Title: GUK1 (guanylate kinase) in Candida albicans [A0A1D8PNS0]

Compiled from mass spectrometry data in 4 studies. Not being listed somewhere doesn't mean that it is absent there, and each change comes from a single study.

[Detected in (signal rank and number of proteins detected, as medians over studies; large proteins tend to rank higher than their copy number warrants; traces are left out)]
- cultured cells [no. 340 of 3600 (3 studies, 340 to 850)]
- bone marrow-derived macrophages (Mus musculus with Candida albicans) [no. 2600 of 9300 (1 study)]

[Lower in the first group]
- Lee medium vs YNB minimal medium, in Candida albicans SC5314 cells: 2.1x (n=4)
- Spider medium vs YNB minimal medium, in Candida albicans SC5314 cells: 1.8x (n=4)